# SPCC4B3.03c – Uncharacterized protein C4B3.03c, Schizosaccharomyces pombe

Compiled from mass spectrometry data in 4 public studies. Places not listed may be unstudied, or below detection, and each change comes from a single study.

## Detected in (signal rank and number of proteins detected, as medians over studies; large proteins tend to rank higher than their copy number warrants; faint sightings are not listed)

cultured cells  no. 1600 of 3000 (2 studies, 1400 to 1900)

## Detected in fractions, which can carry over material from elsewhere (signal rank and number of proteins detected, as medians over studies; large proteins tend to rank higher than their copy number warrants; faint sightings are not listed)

cultured cells, culture medium  no. 480 of 2800 (1 study)

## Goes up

phosphate-free medium for 8 h vs before starvation — Schizosaccharomyces pombe whole-cell lysates — 1.6×
phosphate-free medium for 12 h vs before starvation — Schizosaccharomyces pombe whole-cell lysates — 1.8×
phosphate-free medium for 24 h vs before starvation — Schizosaccharomyces pombe whole-cell lysates — 1.9×